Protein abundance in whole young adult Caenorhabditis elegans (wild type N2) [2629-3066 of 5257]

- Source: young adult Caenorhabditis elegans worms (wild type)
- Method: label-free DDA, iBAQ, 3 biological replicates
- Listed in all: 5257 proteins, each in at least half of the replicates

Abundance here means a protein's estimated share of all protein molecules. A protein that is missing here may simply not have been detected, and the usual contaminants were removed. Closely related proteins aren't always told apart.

DNA polymerase delta catalytic subunit (F10C2.4): 20 ppm; DNA polymerase alpha subunit B (div-1): 20 ppm; Large ribosomal subunit protein uL18m (mrpl-18): 20 ppm; GLOBIN domain-containing protein (CELE_F23D12.11): 20 ppm; SNU (Yeast Small NUclear ribonucleoprotein associated) homolog (snu-66): 20 ppm; NUP160 middle TPR domain-containing protein (npp-6): 20 ppm; Protein phosphatase 2B regulatory subunit cnb-1 (cnb-1): 20 ppm; MMS19 nucleotide excision repair protein (mms-19): 20 ppm; Calcineurin-interacting protein 2 (cnp-2): 20 ppm; Cytosolic Fe-S cluster assembly factor NUBP1 homolog (nubp-1): 20 ppm; DB domain-containing protein (CELE_F55H12.4): 20 ppm; Cleavage and polyadenylation specificity factor subunit 5 (cfim-1): 20 ppm; EOG090X04TT (cox-15): 20 ppm; Retrotransposon-like protein 1 (retr-1): 20 ppm; J domain-containing protein (rme-8): 20 ppm; UDP-N-acetylglucosamine--peptide N-acetylglucosaminyltransferase (ogt-1): 19 ppm; CTD small phosphatase-like protein 1 (scpl-1): 19 ppm; ATP-dependent RNA helicase glh-2 (glh-2): 19 ppm; Nuclear Pore complex Protein (npp-3): 19 ppm; Probable methionine-R-sulfoxide reductase B (F44E2.6): 19 ppm; Chloride channel protein (clh-1): 19 ppm; TEP1-F (tep-1): 19 ppm; Sideroflexin-5 (sfxn-5): 19 ppm; Kinesin-like protein (klp-7): 19 ppm; Skp1-related protein (skr-2): 19 ppm.
Interferon-related developmental regulator N-terminal domain-containing protein (CELE_F58B3.6): 19 ppm; Probable exosome complex exonuclease RRP44 (dis-3): 19 ppm; UPF3 domain-containing protein (smg-4): 19 ppm; Cuticle collagen 19 (col-19): 19 ppm; Q21020: 19 ppm; Protein Phosphatase Four Regulatory subunit (ppfr-2): 19 ppm; Peroxisomal membrane protein 4 (pxmp-4): 19 ppm; MOG interacting and ectopic P-granules protein 1 (mep-1): 19 ppm; Elongator complex protein 3 (elpc-3): 19 ppm; Copper transport protein (CELE_F27C1.2): 19 ppm; CCR4-NOT transcription complex subunit 7 (ccf-1): 19 ppm; Protein KRI1 homolog (CELE_F54C9.9): 19 ppm; TransThyretin-Related family domain (ttr-25): 19 ppm; Peroxisomal membrane protein PEX14 (prx-14): 19 ppm; Solute carrier family 25 member 46 (slc-25a46): 19 ppm; RNA polymerase Rpb4/RPC9 core domain-containing protein (rpb-4): 19 ppm; Putative pseudouridine synthase B0024.11 (B0024.11): 19 ppm; J domain-containing protein (dnj-23): 19 ppm; Translation initiation factor eIF2B subunit delta (eif-2bdelta): 19 ppm; Ribosome-recycling factor, mitochondrial (mrrf-1): 19 ppm; NADH dehydrogenase [ubiquinone] 1 beta subcomplex subunit 7 (ndub-7): 19 ppm; Carboxylic ester hydrolase (cest-17): 19 ppm; Altered inheritance of mitochondria protein 36, mitochondrial (C30H6.9): 19 ppm; RNA cytidine acetyltransferase (nath-10): 19 ppm; Glutaredoxin domain-containing protein (glrx-21): 19 ppm.
p-GlycoProtein related (pgp-6): 19 ppm; LUC7 related splicing factor homolog (CELE_Y119D3B.12): 19 ppm; Transthyretin-like family protein (ttr-50): 19 ppm, found in 2 of 3; Citramalyl-CoA lyase, mitochondrial (C01G10.7): 19 ppm; Lipid scramblase CLPTM1L (CELE_T13H5.8): 19 ppm; Uncharacterized protein F44B9.2 (F44B9.2): 19 ppm; Brix domain-containing protein ZK795.3 (ZK795.3): 19 ppm; Allophagy receptor allo-1 (allo-1): 19 ppm; Protein transport protein sec16 (sec-16a.2): 19 ppm; Malate dehydrogenase (CELE_F36A2.3): 19 ppm; Phosphate carrier protein, mitochondrial (C33F10.12): 19 ppm; DNA-directed RNA polymerase (rpoa-1): 19 ppm; Mitotic checkpoint serine/threonine-protein kinase bub-1 (bub-1): 19 ppm; Lysosomal cobalamin transporter (CELE_R12C12.9): 19 ppm; Tetratricopeptide repeat-containing protein trd-1 (trd-1): 19 ppm; Germinal center kinase 1 (gck-1): 19 ppm; TLC domain-containing protein (CELE_K12H6.6): 19 ppm; Translation initiation factor eIF2B subunit beta (eif-2bbeta): 19 ppm; Non-structural maintenance of chromosomes element 4 (CELE_F14H3.6): 19 ppm; Nucleolar protein 14 (nol-14): 19 ppm; Ribosomal RNA-processing protein 42 (exos-7): 19 ppm; Arrestin C-terminal-like domain-containing protein (arrd-14): 18 ppm; Putative endoplasmic reticulum metallopeptidase 1-B (C44B7.11): 18 ppm; Nematode cuticle collagen N-terminal domain-containing protein (col-122): 18 ppm; DNA-directed RNA polymerase (rpc-2): 18 ppm.
Pumilio domain-containing protein 5 (puf-5): 18 ppm; Protein unc-33 (unc-33): 18 ppm; Homeobox protein dve-1 (dve-1): 18 ppm; mannose-6-phosphate isomerase (C05C8.7): 18 ppm; Conserved oligomeric Golgi complex subunit 4 (cogc-4): 18 ppm; Thymidylate kinase (dtmk-1): 18 ppm; Delta(5) fatty acid desaturase fat-4 (fat-4): 18 ppm; Tudor domain-containing protein (ekl-1): 18 ppm; Williams-Beuren syndrome chromosomal region 16 protein (CELE_W09G3.7): 18 ppm; Probable dimethyladenosine transferase (E02H1.1): 18 ppm; U3 small nucleolar RNA-associated protein 13 C-terminal domain-containing protein (CELE_Y53C12B.1): 18 ppm; CN hydrolase domain-containing protein (nit-1): 18 ppm; Na(+)/H(+) exchanger protein 2 (nhx-2): 18 ppm; 5-3 exoribonuclease 1 (xrn-1): 18 ppm; UPAR/Ly6 domain-containing protein (CELE_F55B11.4): 18 ppm; Chromo domain-containing protein cec-3 (cec-3): 18 ppm; Transmembrane protein 199 (CELE_F09E5.11): 18 ppm; Trafficking protein particle complex subunit 3 homolog (trpp-3): 18 ppm; Uncharacterized protein B0035.15 (B0035.15): 18 ppm; Malectin domain-containing protein (CELE_F44E2.10): 18 ppm; 5'-3' exoribonuclease 2 homolog (xrn-2): 18 ppm; RNA polymerase-associated protein LEO1 (leo-1): 18 ppm; Rho-associated protein kinase let-502 (let-502): 18 ppm; Transmembrane protein (CELE_T23G11.1): 18 ppm; Putative esterase F42H10.6 (F42H10.6): 18 ppm.
Peptidyl-prolyl cis-trans isomerase 6 (cyn-6): 18 ppm; AB hydrolase-1 domain-containing protein (abhd-3.1): 18 ppm; Ubiquitin fusion degradation protein 1 homolog (ufd-1): 18 ppm; CUB_2 domain-containing protein (CELE_F54E2.1): 18 ppm; Metal transporter cnnm-1 (cnnm-1): 18 ppm; G5EEK2: 18 ppm; NTF2-related export protein (nxt-1): 18 ppm; Bromo domain-containing protein (pbrm-1): 18 ppm; Major facilitator superfamily (MFS) profile domain-containing protein (CELE_K11D9.3): 18 ppm; Torsin-like protein (ooc-5): 18 ppm; Conserved oligomeric Golgi complex subunit 1 (cogc-1): 18 ppm; glutathione transferase (gst-20): 18 ppm; 3'-5' exonuclease domain-containing protein (CELE_Y57A10A.13): 18 ppm; Major facilitator superfamily (MFS) profile domain-containing protein (C06H5.6): 18 ppm; Uncharacterized protein B0495.5 (B0495.5): 18 ppm; CRAL-TRIO domain-containing protein T23G5.2 (T23G5.2): 18 ppm; PUA domain-containing protein (C11D2.7): 18 ppm; Septin (unc-61): 18 ppm; RNA/RNP complex-1-interacting phosphatase homolog (pir-1): 18 ppm; CPG4 domain-containing protein (C50F4.8): 18 ppm; Expressed conserved protein (spsp-1): 18 ppm; Secreted protein (CELE_T02E9.5): 18 ppm; THO complex subunit 5 (thoc-5): 18 ppm; Esterase C25G4.2 (C25G4.2): 18 ppm; Phenazine biosynthesis-like domain-containing protein (CELE_T04A11.2): 18 ppm.
Leucine zipper protein 1 (CELE_T20F10.2): 17 ppm; Elongator complex protein 1 (elpc-1): 17 ppm; Phosphoinositide phospholipase C (plc-4): 17 ppm; RIIa domain-containing protein (CELE_F39H12.3): 17 ppm; Signal recognition particle 14 kDa protein (F25G6.8): 17 ppm; ATP synthase-coupling factor 6, mitochondrial (atp-4): 17 ppm; Nuclear pore complex protein 14 (npp-14): 17 ppm; Telomere_reg-2 domain-containing protein (CELE_F55A12.5): 17 ppm; Probable NADH dehydrogenase [ubiquinone] iron-sulfur protein 8, mitochondrial (ndus-8): 17 ppm; Lipase_3 domain-containing protein (CELE_W06B4.1): 17 ppm; N-acetyl-D-glucosamine kinase (CELE_W06B4.2): 17 ppm; Uncharacterized protein R144.12 (R144.12): 17 ppm; Probable manganese-transporting ATPase catp-8 (catp-8): 17 ppm; 2-(3-amino-3-carboxypropyl)histidine synthase subunit 2 (dph-2): 17 ppm; Lipid droplet-regulating VLDL assembly factor AUP1 homolog (F44B9.5): 17 ppm; Putative acid phosphatase 5 (pho-5): 17 ppm; E3 ubiquitin-protein ligase listerin (Y54E10A.11): 17 ppm; Ensconsin (CELE_M01B12.4): 17 ppm; Uncharacterized protein F42A8.1 (F42A8.1): 17 ppm; 26S proteasome non-ATPase regulatory subunit 10 (CELE_F40G9.17): 17 ppm; SGNH_hydro domain-containing protein (CELE_F36A2.9): 17 ppm; Serine/threonine-protein kinase cst-1 (cst-1): 17 ppm; Gamma-glutamyltranspeptidase 1 (C53D5.5): 17 ppm; Hypersensitive to pore-forming toxin protein 40 (hpo-40): 17 ppm; InTestinal NeureXin-like (itx-1): 17 ppm.
NCAM (Neural cell adhesion molecule) homolog (ncam-1): 17 ppm; WD_REPEATS_REGION domain-containing protein (sec-12): 17 ppm; HORMA domain-containing protein (him-3): 17 ppm; Wings apart-like protein homolog 1 (wapl-1): 17 ppm; E3 ubiquitin-protein ligase wwp-1 (wwp-1): 17 ppm; Alpha-mannosidase (aman-2): 17 ppm; Ubiquinol-cytochrome c chaperone domain-containing protein (C35D10.5): 17 ppm; Endoplasmic reticulum lectin 1 (CELE_Y105E8A.2): 17 ppm; Putative nudix hydrolase 7 (ndx-7): 17 ppm; Peptidase M20 dimerisation domain-containing protein (C44E12.1): 17 ppm; Mediator of RNA polymerase II transcription subunit 18 (mdt-18): 17 ppm; Branchpoint-bridging protein (sfa-1): 17 ppm; Acyl-coenzyme A thioesterase 13 (C25H3.3): 17 ppm; Nulp1-pending protein (CELE_K07A12.1): 17 ppm; Saposin B-type domain-containing protein (CELE_F07G6.10): 17 ppm; Probable ADP-dependent glucokinase (C50D2.7): 17 ppm; RNA polymerase I associated factor, A49-like protein (rpoa-49): 17 ppm; Phosphoinositide 3-kinase adapter subunit (aap-1): 17 ppm; Intracellular phospholipase A1 (ipla-1): 17 ppm; DeHydrogenases, Short chain (CELE_F32A5.8): 17 ppm; Protein LTV1 homolog (T23D8.3): 17 ppm; Probable RNA 3'-terminal phosphate cyclase-like protein (ZK1127.5): 17 ppm; LYSozyme (lys-8): 17 ppm; Serine/threonine-protein kinase max-2 (max-2): 17 ppm; Probable replication factor C subunit 5 (F44B9.8): 17 ppm.
Gastrulation defective protein 1 (gad-1): 17 ppm; FAD-dependent oxidoreductase domain-containing protein 1 (CELE_M04B2.4): 17 ppm; F-box domain-containing protein (pes-2.1): 17 ppm; Transthyretin-like family protein (ttr-14): 17 ppm; tRNA (guanine(26)-N(2))-dimethyltransferase (trm-1): 17 ppm; ShKT domain-containing protein (CELE_F23B12.4): 17 ppm; Transmembrane protein 104 homolog (C03A3.2): 17 ppm; Chloride intracellular channel exl-1 (exl-1): 17 ppm; DNA replication complex GINS protein SLD5 (sld-5): 17 ppm; Uncharacterized protein F08B12.4 (F08B12.4): 17 ppm; Tudor domain-containing protein (rsd-6): 16 ppm; PLCXc domain-containing protein (CELE_F38E9.1): 16 ppm; Uncharacterized protein (mlt-8): 16 ppm; Peptide-N(4)-(N-acetyl-beta-glucosaminyl)asparagine amidase (png-1): 16 ppm; HMG box-containing protein 5 (hmg-5): 16 ppm; 4Fe-4S ferredoxin-type domain-containing protein (cid-1): 16 ppm; SWI/SNF chromatin remodeling complex subunit swsn-7 (swsn-7): 16 ppm; MICOS complex subunit MIC19 (chch-3): 16 ppm; EGF-like domain-containing protein (rme-2): 16 ppm; Alpha-2-macroglobulin RAP C-terminal domain-containing protein (5N226): 16 ppm; Candidate secreted effector protein (y62h9a.3): 16 ppm; DNA-directed RNA polymerase (rpc-1): 16 ppm; NLE domain-containing protein (gldi-1): 16 ppm; Deoxyhypusine synthase (dhps-1): 16 ppm; Putative neurobeachin homolog (sel-2): 16 ppm.
N-acetyltransferase domain-containing protein (anat-1): 16 ppm; Ubiquitin carboxyl-terminal hydrolase 39 (usp-39): 16 ppm; Putative ATP-dependent RNA helicase ZK686.2 (ZK686.2): 16 ppm; K+/Cl-Cotransporter (kcc-2): 16 ppm; Uncharacterized protein F54F2.9 (F54F2.9): 16 ppm; EGF-like domain-containing protein (gldi-2): 16 ppm; Myosin motor domain-containing protein (hum-8): 16 ppm; Beta-catenin-like protein hmp-2 (hmp-2): 16 ppm; Basement membrane proteoglycan (unc-52): 16 ppm; 5-oxoprolinase (CELE_Y38F2AR.12): 16 ppm; Bms1-type G domain-containing protein (CELE_Y61A9LA.10): 16 ppm; Acetyl-coenzyme A transporter 1 (CELE_T26C5.3): 16 ppm; ethanolamine-phosphate cytidylyltransferase (pcyt-2.2): 16 ppm; Poly [ADP-ribose] polymerase tankyrase (tank-1): 16 ppm; Short-chain dehydrogenase/reductase 3 (dhs-4): 16 ppm; CHK kinase-like domain-containing protein (C50F4.1): 16 ppm; Putative ATP-dependent RNA helicase T26G10.1 (T26G10.1): 16 ppm; UDP-glucuronosyltransferase (ugt-21): 16 ppm; Major sperm protein (CELE_T23F11.2): 16 ppm; Poly(U)-binding-splicing factor rnp-6 (rnp-6): 16 ppm; PAW domain-containing protein Y50D4B.3 (Y50D4B.3): 16 ppm; Papain family cysteine protease (CELE_R09F10.1): 16 ppm; Autophagy-related protein 5 (atg-5): 16 ppm; Thioredoxin domain-containing protein (CELE_ZK973.11): 16 ppm; Uncharacterized protein F54D1.6 (F54D1.6): 16 ppm.
Protein VAC14 homolog (vacl-14): 16 ppm; Nematode cuticle collagen N-terminal domain-containing protein (col-124): 16 ppm; Unconventional prefoldin RPB5 interactor (uri-1): 16 ppm; Small ribosomal subunit protein uS7m (mrps-7): 16 ppm; Beta-catenin-like protein 1 N-terminal domain-containing protein (ctnb-1): 16 ppm; Probable U2 small nuclear ribonucleoprotein A' (mog-2): 16 ppm; EF-hand domain-containing protein (CELE_M04F3.4): 16 ppm; Major facilitator superfamily (MFS) profile domain-containing protein (CELE_T08B1.1): 16 ppm; Nuclear envelope phosphatase-regulatory subunit 1 homolog (nepr-1): 16 ppm; HoloCentric chromosome binding Protein (hcp-2): 16 ppm; Programmed cell death protein 10 homolog (ccm-3): 16 ppm; CID domain-containing protein 1 (cids-1): 16 ppm; EthanolaminePhosphoTransferase 1 homolog (ept-1): 16 ppm; RING-type E3 ubiquitin transferase (marc-6): 16 ppm; Methyltransferase domain-containing protein (CELE_H20J04.9): 16 ppm; Poly(A) polymerase (pap-1): 16 ppm; Zygote defective protein 12 (zyg-12): 16 ppm; Synaptosomal-associated protein (ric-4): 16 ppm; Alpha/beta hydrolase domain-containing protein aho-3 (aho-3): 16 ppm; Helicase ATP-binding domain-containing protein (drh-3): 16 ppm; Small ribosomal subunit protein uS10 domain-containing protein (mrpl-48): 16 ppm; Putative syntaxin-5 (syx-5): 16 ppm; Nuclear migration and anchoring protein unc-84 (unc-84): 16 ppm; MIF4G domain-containing protein (smg-3): 16 ppm; SAM domain-containing protein (CELE_F53F8.5): 16 ppm.
RNA exonuclease 4 (CELE_Y17G7B.12): 16 ppm; SRRM2 protein homolog rsr-2 (rsr-2): 16 ppm; Uncharacterized protein B0416.7 (B0416.7): 16 ppm; High mobility group protein 1.2 (hmg-1.2): 16 ppm; Golgi SNAP receptor complex member 1 (gos-28): 16 ppm; DNA mismatch repair protein (msh-6): 16 ppm; BAAT_C domain-containing protein (CELE_T05E7.1): 16 ppm; All trans-polyprenyl-diphosphate synthase PDSS1 (coq-1): 16 ppm; Beta carbonic anhydrase 1 (bca-1): 16 ppm; FYVE-type domain-containing protein (rabn-5): 16 ppm; MIP18 family protein F45G2.10 (F45G2.10): 15 ppm; B-box type zinc finger protein ncl-1 (ncl-1): 15 ppm; Protein clpf-1 (clpf-1): 15 ppm; Zinc phosphodiesterase ELAC protein 2 homolog (hoe-1): 15 ppm; UDP-galactose transporter (nstp-5): 15 ppm; Tat-binding homolog 7 (lex-1): 15 ppm; ShKT domain-containing protein (tyr-4): 15 ppm; Adenine phosphoribosyltransferase (aprt-1): 15 ppm; Association with the SNF1 complex (ASC) domain-containing protein (aakb-2): 15 ppm; Lipoprotein (cylc-1): 15 ppm, found in 2 of 3; HoloCentric chromosome binding Protein (hcp-1): 15 ppm; Deoxyribonuclease-2 (nuc-1): 15 ppm; Aquaporin (aqp-4): 15 ppm; CYtochrome P450 family (cyp-31a3): 15 ppm; Ig-like domain-containing protein (CELE_F21C10.7): 15 ppm.
MAP kinase-activated protein kinase mak-1 (mak-1): 15 ppm; Mitochondrial sorting homolog (mspn-1): 15 ppm; U3 small nucleolar ribonucleoprotein protein imp3 (C48B6.2): 15 ppm; Ataxin-3 homolog (atx-3): 15 ppm; RING-type domain-containing protein (rcs-1): 15 ppm; Probable prefoldin subunit 5 (pfd-5): 15 ppm; ER to Golgi transport-related protein (C24D10.4): 15 ppm; Protein kinase domain-containing protein (scyl-1): 15 ppm; Uncharacterized protein F54C8.7 (F54C8.7): 15 ppm; MAM domain-containing protein (CELE_R04B3.3): 15 ppm; Uncharacterized protein (C24D10.2): 15 ppm; CYtochrome P450 family (cyp-37a1): 15 ppm; Galectin (H2KZL1): 15 ppm; Pre-mRNA-processing factor 39 (prp-39): 15 ppm; Mitochondrial fission process protein 1 (mtp-18): 15 ppm; DUF19 domain-containing protein (CELE_D1086.6): 15 ppm; HTH OST-type domain-containing protein (lotr-1): 15 ppm; N-acetyltransferase 9-like protein (Y67D2.5): 15 ppm; Solute carrier family 12 member 9 (CELE_T04B8.5): 15 ppm; medium-chain acyl-CoA dehydrogenase (acdh-8): 15 ppm; Hydroxysteroid dehydrogenase-like protein 2 (dhs-18): 15 ppm; Mitochondrial scaffolding protein 1 (mics-1): 15 ppm; Protein KTI12 homolog (CELE_Y57G11C.43): 15 ppm; Bromodomain-containing protein bet-1 (bet-1): 15 ppm; Major facilitator superfamily (MFS) profile domain-containing protein (spin-1): 15 ppm.
KIF-binding protein (CELE_F33C8.4): 15 ppm; Probable phosphomannomutase (F52B11.2): 15 ppm; Probable proline--tRNA ligase, mitochondrial (pars-2): 15 ppm; WD repeat-containing protein 74 (CELE_T06E6.1): 15 ppm; Protein mel-28 (mel-28): 15 ppm; UTP--glucose-1-phosphate uridylyltransferase (CELE_D1005.2): 15 ppm; ShKT domain-containing protein (tag-297): 15 ppm; Small-subunit processome Utp12 domain-containing protein (CELE_F13H8.2): 15 ppm; Small ribosomal subunit protein mS23 (mrps-23): 15 ppm; Mitotic spindle assembly checkpoint protein MAD2A (mdf-2): 15 ppm; Target of rapamycin complex subunit lst8 (mlst-8): 15 ppm; Apple domain-containing protein (CELE_ZK154.1): 15 ppm; Serine/threonine-protein kinase VRK1 (vrk-1): 15 ppm; Uncharacterized protein T09B9.4 (T09B9.4): 15 ppm; Probable splicing factor, arginine/serine-rich 7 (rsp-7): 15 ppm; Metaxin-1 homolog (mtx-1): 15 ppm; ATP-dependent RNA helicase SUV3 homolog, mitochondrial (C08F8.2): 15 ppm; CHK kinase-like domain-containing protein (C29F7.1): 15 ppm; Boca/MESD chaperone for YWTD beta-propeller-EGF (bmy-1): 15 ppm; tRNA (guanine(9)-N(1))-methyltransferase (trmt-10a): 15 ppm; DNA ligase 1 (lig-1): 15 ppm; glutamine synthetase (gln-5): 15 ppm; SUI1 domain-containing protein (eif-2d): 15 ppm; Putative polypeptide N-acetylgalactosaminyltransferase 10 (gly-10): 15 ppm; Conserved oligomeric Golgi complex subunit 8 (cogc-8): 15 ppm.
Tyrosine-protein phosphatase non-receptor type ptp-2 (ptp-2): 15 ppm; Sun domain-containing protein 1 (sun-1): 15 ppm; TransThyretin-Related family domain (ttr-30): 15 ppm; Protein arginine N-methyltransferase 7 (prmt-7): 15 ppm; Probable phytanoyl-CoA dioxygenase (ZK550.6): 15 ppm; DUF3598 domain-containing protein (C05D2.8): 15 ppm; NADH:flavin oxidoreductase/NADH oxidase N-terminal domain-containing protein (CELE_ZK742.3): 15 ppm; RNA helicase (CELE_Y94H6A.5): 15 ppm; Glycosyl hydrolase family 13 catalytic domain-containing protein (atgp-2): 15 ppm; Histone-lysine N-methyltransferase set-26 (set-26): 15 ppm; Probable ribosome biogenesis protein CELE_F52C12.2 (CELE_F52C12.2): 15 ppm; LiPocalin-Related protein (lpr-3): 15 ppm; WD_REPEATS_REGION domain-containing protein (swd-2.2): 15 ppm; Large ribosomal subunit protein mL50 (mrpl-50): 15 ppm; diphthine methyl ester synthase (dph-5): 15 ppm; Protein tweety homolog (CELE_M28.8): 15 ppm; Calponin-homology (CH) domain-containing protein (pes-7): 14 ppm; Lateral Signaling Target (lst-6): 14 ppm; Putative tRNA (cytidine(32)/guanosine(34)-2'-O)-methyltransferase (R74.7): 14 ppm; Ubiquitin-conjugating enzyme E2 13 (ubc-13): 14 ppm; Uncharacterized protein F21D5.5 (F21D5.5): 14 ppm; Integrator complex subunit 11 (ints-11): 14 ppm; U4/U6 small nuclear ribonucleoprotein Prp31 (prp-31): 14 ppm; Abnormal cell migration protein 18-like fibronectin type I domain-containing protein (CELE_T10G3.3): 14 ppm; BPI1 domain-containing protein (CELE_F10D11.6): 14 ppm.
Putative methyltransferase spot-1 (spot-1): 14 ppm; Phosphatidylcholine transfer protein (C06H2.2): 14 ppm; ADP/ATP translocase (ant-1.3): 14 ppm; ER membrane protein complex subunit 4 (perm-3): 14 ppm; Probable gamma-butyrobetaine dioxygenase (gbh-1): 14 ppm; Proton-coupled zinc antiporter SLC30A9, mitochondrial (slc-30a9): 14 ppm; Carboxylic ester hydrolase (cest-32): 14 ppm; Pre-mRNA-splicing factor syf-2 (syf-2): 14 ppm; Mitochondrial transcription termination factor family protein (mter-4): 14 ppm; Protein kinase domain-containing protein (hpo-11): 14 ppm; Nucleolar protein 6 (nol-6): 14 ppm; Uncharacterized protein (tag-322): 14 ppm; Nuclear pore complex protein Nup85 (npp-2): 14 ppm; RNA helicase (ddx-46): 14 ppm; uS12 prolyl 3-hydroxylase (C17G10.1): 14 ppm; Major sperm protein (I2HA90): 14 ppm; Conserved Cysteine/Glycine domain protein (ccg-1): 14 ppm; C2 domain-containing protein (tmem-24): 14 ppm; BED-type domain-containing protein (znf-207): 14 ppm; Nucleic acid-binding, OB-fold protein (CELE_D1007.8): 14 ppm; FErroChelatase-Like (fecl-1): 14 ppm; Nucleolar protein 9 (CELE_ZK792.5): 14 ppm; aralkylamine N-acetyltransferase (CELE_R13D11.4): 14 ppm; CYtochrome P450 family (cyp-35a2): 14 ppm; Protein MAK16 homolog (C16A3.6): 14 ppm.
ELRR (Extracellular Leucine-Rich Repeat) ONly (lron-9): 14 ppm; Innexin-17 (inx-17): 14 ppm; SUppressor of activated let-60 Ras (sur-7): 14 ppm; Arginyl-tRNA--protein transferase 1 (ate-1): 14 ppm; DNA-directed RNA polymerase I subunit RPA2 homolog (rpoa-2): 14 ppm; Piwi-like protein ergo-1 (ergo-1): 14 ppm; Protein BFR2 (aatf-1): 14 ppm; Cysteine dioxygenase 1 (cdo-1): 14 ppm; Protein YIPF (CELE_Y53C12A.3): 14 ppm; Uncharacterized Golgi apparatus membrane protein-like protein C34D4.4 (C34D4.4): 14 ppm; UDP-glucuronate decarboxylase (sqv-1): 14 ppm; Enoyl-[acyl-carrier-protein] reductase, mitochondrial (Y48A6B.9): 14 ppm; Protein arginine methyltransferase NDUFAF7 homolog, mitochondrial (ZK1128.1): 14 ppm; NADPH-dependent diflavin oxidoreductase 1 (fre-1): 14 ppm; Abi_C domain-containing protein (rsbp-1): 14 ppm; SOSS complex subunit A homolog (ints-3): 14 ppm; glucuronosyltransferase (ugt-12): 14 ppm; Nuclear envelope integral membrane protein (nemp-1): 14 ppm; FACT complex subunit SSRP1-A (hmg-4): 14 ppm; Diphosphomevalonate decarboxylase (CELE_Y48B6A.13): 14 ppm; Bromo domain-containing protein (swsn-9): 14 ppm; Novel protein (sth-1): 14 ppm; Ubiquitin-like modifier-activating enzyme ATG7 (atg-7): 14 ppm; Endoplasmic reticulum-Golgi intermediate compartment protein 2 (ergi-2): 14 ppm; Probable glutathione S-transferase 6 (gst-6): 14 ppm.
Phosphatidylinositol-3,5-bisphosphate 3-phosphatase MTMR3 (mtm-3): 14 ppm; Fatty acid 2-hydroxylase (fath-1): 14 ppm; Signal recognition particle 14 kDa protein (CELE_F25G6.9): 14 ppm; Serine/threonine-protein kinase RIO2 (riok-2): 14 ppm; Retinol dehydrogenase 12-like (dhs-1): 14 ppm; CCA tRNA nucleotidyltransferase 1, mitochondrial (hpo-31): 14 ppm; Guanine nucleotide-binding protein subunit beta-2 (gpb-2): 14 ppm; Alpha-1,2-mannosyltransferase algn-9 (algn-9): 14 ppm; Endoplasmic reticulum oxidoreductin-1 (ero-1): 14 ppm; Apple domain-containing protein (CELE_H42K12.3): 14 ppm; Microfibrillar-associated protein 1 (mfap-1): 14 ppm; WD_REPEATS_REGION domain-containing protein (swan-2): 14 ppm; RING-type E3 ubiquitin transferase (znf-598): 14 ppm; Dietary restriction down regulated (drd-5): 14 ppm; Protection of telomeres homolog 2 (pot-2): 13 ppm; LITAF domain-containing protein (CELE_Y87G2A.19): 13 ppm, found in 2 of 3; MOB-like protein phocein (mob-4): 13 ppm; MYND-type domain-containing protein (bra-2): 13 ppm; MOSC domain-containing protein (CELE_F53E10.1): 13 ppm; NOT2/NOT3/NOT5 C-terminal domain-containing protein (tag-153): 13 ppm; Gem-associated protein 2 (smi-1): 13 ppm; TGF-beta-activated kinase 1 and MAP3K7-binding protein 1 (tap-1): 13 ppm; Sorting nexin-3 (snx-3): 13 ppm; molybdopterin molybdotransferase (moc-2): 13 ppm; Uncharacterized protein F37A4.2 (F37A4.2): 13 ppm.
DUF19 domain-containing protein (nspg-6): 13 ppm; Phosphatidate cytidylyltransferase (cdgs-1): 13 ppm; CUB_2 domain-containing protein (CELE_K08D8.6): 13 ppm; Protein lin-10 (lin-10): 13 ppm; Phosphatidylinositol-4,5-bisphosphate 4-phosphatase (pipp-4p): 13 ppm; DUF3453 domain-containing protein (symk-1): 13 ppm; SCP2_2 domain-containing protein (CELE_T19E7.6): 13 ppm; Diphthine--ammonia ligase (dph-6): 13 ppm; IntraMembrane Protease (IMPAS) family (imp-3): 13 ppm; Nose resistant to fluoxetine protein 6 (nrf-6): 13 ppm; Glutamine-dependent NAD(+) synthetase (qns-1): 13 ppm; Methyltransferase HEMK2 (mtq-2): 13 ppm; D-tyrosyl-tRNA(Tyr) deacylase (pqn-68): 13 ppm.